Title: Daphnia magna Ribosomal protein L15 (APZ42_018873)

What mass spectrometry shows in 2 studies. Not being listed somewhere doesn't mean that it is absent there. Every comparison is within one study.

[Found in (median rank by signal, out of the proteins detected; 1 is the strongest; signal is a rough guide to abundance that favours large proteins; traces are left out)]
- whole body — no. 61 of 4400 (1 study)
- gut — no. 91 of 5000 (1 study)
- whole organism — no. 160 of 2300 (1 study)